== Coatomer subunit beta' (JEQ12_001765), Ovis aries ==

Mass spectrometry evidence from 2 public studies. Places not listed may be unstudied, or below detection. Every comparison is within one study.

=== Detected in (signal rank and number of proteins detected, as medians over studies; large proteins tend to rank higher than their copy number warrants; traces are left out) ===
• lymphatic muscle cells [no. 260 of 770 (1 study)]

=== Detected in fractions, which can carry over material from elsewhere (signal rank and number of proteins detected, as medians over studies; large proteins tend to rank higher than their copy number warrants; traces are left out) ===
• amniotic epithelial cells, culture medium [no. 150 of 2400 (1 study)]
• amniotic epithelial cells, microvesicle-depleted culture medium [no. 220 of 2100 (1 study)]